# OJ1191_A10.120 (Os08g0525700 protein) in Oryza sativa

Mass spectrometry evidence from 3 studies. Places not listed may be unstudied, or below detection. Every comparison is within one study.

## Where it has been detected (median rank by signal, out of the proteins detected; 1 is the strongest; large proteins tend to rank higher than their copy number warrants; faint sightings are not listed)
seedling [rank 2800 of 4200 (1 study)]
leaf [rank 4400 of 7500 (1 study)]

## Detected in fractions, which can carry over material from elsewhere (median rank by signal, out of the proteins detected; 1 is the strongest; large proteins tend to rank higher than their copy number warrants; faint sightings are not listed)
leaf sheath, plasma membrane [rank 180 of 1900 (1 study)]